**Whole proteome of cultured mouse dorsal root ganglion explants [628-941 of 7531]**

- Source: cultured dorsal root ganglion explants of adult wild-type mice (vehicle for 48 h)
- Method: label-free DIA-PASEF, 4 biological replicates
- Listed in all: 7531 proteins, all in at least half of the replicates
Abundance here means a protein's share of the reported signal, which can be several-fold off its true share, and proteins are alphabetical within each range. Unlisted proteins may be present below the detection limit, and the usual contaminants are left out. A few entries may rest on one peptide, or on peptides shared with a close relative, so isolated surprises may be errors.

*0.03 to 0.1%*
- Anxa4
- Ap1b1
- Ap2a2
- Aqp1
- Arf5
- Arpc4
- Aspa
- Cbr1
- Cd44
- Cend1
- Chchd3
- Clic4
- Cttn
- Dag1
- Dhx9
- Eefsec
- Eif4e
- Eprs1
- Extl2
- Glg1
- Hmga1
- Hp1bp3
- Hspa4
- Iars1
- Iars2
- Lars1
- Mapk1
- Mapt
- Niban2
- Pld3
- Psat1
- Rab14
- Rars1
- Rpl21
- Rufy3
- Scfd1
- Sorbs1
- Srrm1
- Syncrip
- Vapa
- Vapb
- Vsnl1

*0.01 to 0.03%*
- Abcf3
- Acadvl
- Acat2
- Acin1
- Acot9
- Acp1
- Acsl4
- Actr2
- Actr3
- Add3
- Adh5
- Agk
- Ahcyl1
- Aimp1
- Ak3
- Akap12
- Akr1b1
- Aldh6a1
- Alg2
- Alyref
- Anp32a
- Anxa11
- Ap2a1
- Ap2b1
- Ap2s1
- Apoo
- Arcn1
- Arhgef6
- Arl6ip5
- Arpc1b
- Arpc5
- Ass1
- Atp4a
- Atp5pf
- Atp6v0d1
- Atp6v1h
- Bag3
- Bdh1
- Blmh
- Blvrb
- Bzw2
- C3
- Ca2
- Cadm3
- Cadm4
- Camk2g
- Cand1
- Cap1
- Capn2
- Ccdc93
- Cd63
- Cdipt
- Cisd3
- Ckap4
- Clgn
- Clta
- Cma1
- Cmpk1
- Cmpk2
- Cnn3
- Col4a1
- Col5a2
- Col6a5
- Comt
- Copa
- Coro1a
- Cotl1
- Cox6b1
- Cp
- Cpne3
- Cpne6
- Crmp1
- Ddx1
- Ddx17
- Ddx6
- Dennd5a
- Dhcr7
- Dmd
- Dnajb11
- Dnm1
- Dnm1l
- Dst
- Dstn
- Dync1i2
- Dynll1
- Dynll2
- Echdc2
- Echs1
- Ehbp1
- Ehd2
- Eif2s1
- Eif3a
- Eif3b
- Eif3c
- Eif3e
- Eif3g
- Eif3k
- Eif4a2
- Eif4g1
- Eif4h
- Elavl2
- Eps15l1
- Erlin2
- Ero1a
- Erp44
- Ewsr1
- Ezr
- F10
- Farsb
- Fgf1
- Fhl1
- Fkbp3
- Flot1
- Fn1
- Fscn1
- Fsip2
- Fstl1
- Fxr1
- G3bp2
- Gatm
- Gdi2
- Gfm1
- Ghitm
- Gjc3
- Glrx3
- Glul
- Gnai3
- Gnas
- Gnb2
- Gpd1
- Gpd2
- Gsta4
- Gstm1
- Gstm5
- H2bu1
- Hagh
- Hars1
- Hibadh
- Hm13
- Hspa1a
- Hsph1
- Idi1
- Impa1
- Kif5b
- Klc2
- L1cam
- Lman1
- Lrpap1
- Magi3
- Map1a
- Map2k1
- Map6
- Mapre3
- Mif
- Mrs2
- Mtch1
- Mtch2
- Mthfd1
- Myh11
- Napb
- Ncln
- Ndufa11
- Ndufb6
- Ndufb8
- Ndufs2
- Ndufs5
- Ndufv2
- Nptn
- Nucks1
- Nudcd1
- Nutf2
- Opa1
- Otub1
- Pald1
- Pcbp3
- Pck2
- Pcyox1
- Pdhx
- Pgs1
- Phka2
- Pitpna
- Pllp
- Plp2
- Pls3
- Postn
- Ppp1cb
- Ppp2ca
- Ppp3ca
- Ppp3r1
- Ppt1
- Praf2
- Prkra
- Psma2
- Psmb1
- Psmb2
- Psmb3
- Psmb7
- Psmc1
- Psmc2
- Psmc5
- Psmc6
- Psmd11
- Psmd2
- Ptges3
- Pvalb
- Qdpr
- Rab10
- Rab18
- Rab6a
- Rala
- Ranbp1
- Rbmx
- Rer1
- Rpl36
- Rps17
- Rps21
- Rps27
- S100a4
- S100b
- Sbspon
- Sec61a1
- Septin11
- Septin5
- Septin8
- Serbp1
- Serpinb1a
- Set
- Sgcd
- Slc25a22
- Slc2a1
- Slc44a2
- Snap25
- Snd1
- Snrpd2
- Snrpd3
- Snx1
- Snx17
- Spta1
- Srsf3
- Srsf7
- Ssb
- Ssr4
- Stmn2
- Stoml2
- Stx1b
- Stxbp6
- Susd2
- Synm
- Syp
- Tardbp
- Them6
- Tm9sf2
- Tmem43
- Tmod2
- Tmsb10
- Tmx4
- Tnc
- Tomm34
- Tomm70
- Tpm1
- Tpm3
- Txnrd1
- U2af1
- Uba6
- Ube2v1
- Uso1
- Usp14
- Vgf
- Vps35
- Wars1
- Yars1
- Ybx1